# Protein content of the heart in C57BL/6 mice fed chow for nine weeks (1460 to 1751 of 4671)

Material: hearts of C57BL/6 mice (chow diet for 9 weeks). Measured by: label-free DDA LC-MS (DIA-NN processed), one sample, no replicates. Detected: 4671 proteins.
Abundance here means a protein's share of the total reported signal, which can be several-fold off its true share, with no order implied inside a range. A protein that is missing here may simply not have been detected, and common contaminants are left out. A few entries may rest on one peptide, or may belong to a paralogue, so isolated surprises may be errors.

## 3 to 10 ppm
* Alpl
* Ambp
* C9
* Cars2
* Clic5
* Cops3
* Crk
* Dkk3
* Eml2
* Glul
* Gnb1
* Guk1
* Hars1
* Hdlbp
* Hmgb3
* Kars1
* Lpp
* Macroh2a1
* Mrpl19
* Mrpl46
* Mrps34
* Mustn1
* Myl10
* Napa
* Naprt
* Oplah
* Pbxip1
* Prkacb/Prkaca
* Psma6
* Ptpa
* Rab11fip5
* Rab2a
* Rilp
* Rpl10l/Rpl10
* Rpl15
* Rpl22
* Rpl8
* Sacm1l
* Sdhaf2
* Sh3glb2
* Sra1
* Taf6l
* Tardbp
* Tmx4
* Ubac1
* Ubxn1
* Vamp2/Vamp3

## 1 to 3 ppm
* Aars1
* Abca2
* Abcd3
* Acin1
* Acot7
* Add1
* Adprh
* Aga
* Agk
* Agt
* Akr1e2
* Aldh7a1
* Alyref/Alyref2
* Ampd3
* Aoc3
* Ap1b1
* Ap2b1
* Apmap
* Apoc2
* Arl8a/Arl8b
* Arpc3
* Arpc5
* Arpin
* Aspn
* Atp6v1g1
* Bst2
* C8a
* Cab39
* Cap2
* Capn1
* Capza1
* Carhsp1
* Cbr2
* Cbr3
* Cbx3
* Ccdc51
* Cd151
* Cd5l
* Cdh5
* Cds2
* Cisd3
* Clpx
* Cmc1
* Coa3
* Copb1
* Cops2
* Cpped1
* Cpq
* Crkl
* Csnk2a1
* Csrp2
* Ctnna3
* Ctsz
* Cyrib
* Dctn1
* Ddost
* Ddx39b/Ddx39a
* Ddx5
* Dek
* Dhodh
* Dlg1
* Dnajb2
* Dnajc28
* Dpp3
* Dysf
* Echdc2
* Eif2s2
* Eif3f
* Eif3g
* Eif4a2
* Eif4g2
* Elavl1
* Eml1
* Ephb6
* Ephx1
* Ewsr1
* F12
* Fam234a
* Fbn1
* Fbp2
* Fdx2
* Fdxr
* G0s2
* Galk1
* Ggct
* Ghitm
* Gmpr2/Gmpr
* Gng12
* Gng2
* Golga4
* Grin3b
* Gsr
* Gss
* H2-D1/H2-L
* Hars2/Hars1
* Hdhd5
* Hmga1
* Hmgcll1/Hmgcl
* Hmgn5
* Hnrnpa0
* Hook3
* Hp1bp3
* Hspa12b
* Igbp1
* Iqgap1
* Kif5a/Kif5b/Kif5c
* Lbh
* Lims1
* Lman1
* Lmcd1
* Lrba
* Lrrfip2
* Lsm3
* Ly6c2/Ly6c1
* Macroh2a2/Macroh2a1
* Maoa
* Map2k1
* Mapk1
* Mbnl2/Mbnl1
* Mettl8
* Mff
* Mfge8
* Mfn1
* Mmaa
* Mmrn2
* Mri1
* Mrpl17
* Mrpl37
* Mrpl49
* Mrpl58
* Mrps23
* Msi2
* mt-Co3
* Mtap
* Mtch1
* Mterf2
* Mtus2
* Myh1/Myh8
* Nae1
* Nagk
* Nans
* Nars1
* Ndufaf5
* Nherf1
* Niban1
* Nlrx1
* Nmt1
* Npc2
* Nptn
* Nubpl
* Nudt9
* Nufip2
* Orm1
* Orm2/Orm1
* Osbp
* Ostf1
* Otud6b
* Pabpc1
* Pcbp2
* Pcnp
* Pcsk1n
* Pdlim3
* Pdlim4
* Pdpr
* Phyh
* Phyhip
* Picalm
* Pitpna
* Plin2
* Pmm1/Pmm2
* Popdc2
* Por
* Ppl
* Ppm1g
* Ppp1cb
* Ppp1r13l
* Ppp6r3
* Ppt1
* Pptc7
* Prorsd1
* Psma2
* Psma4
* Psmb3
* Psmd12
* Psmd13
* Psmd3
* Psme3
* Ptgis
* Qars1
* Rab13/Rab10
* Rab25/Rab11b/Rab11a
* Rab5c/Rab5b/Rab5a
* Rars1
* Rbpms2/Rbpms
* Rcn1
* Rhot1
* Rida
* Rpl13
* Rpl14
* Rpl19
* Rpl9
* Rps26
* Ryr1/Ryr2
* Safb2/Safb
* Sar1a
* Sec23a
* Serpina3n
* Serpinb1a
* Serpind1
* Slain2
* Slc25a31
* Sms
* Snd1
* Snx1
* Srsf7
* Ssb
* Stard10
* Sugt1
* Synj2bp
* Sypl1
* Tbcb
* Tcea1
* Tfrc
* Thtpa
* Tinagl1
* Tjp1
* Tm4sf1
* Tmem143
* Tmlhe
* Tollip
* Tpd52
* Tpr
* Triap1
* Tsr2
* Ttc19
* Ube2r2
* Ubqln2
* Ubqln4
* Uroc1
* Uros
* Uso1
* Usp15
* Xpnpep1
* Xpo1
* Ykt6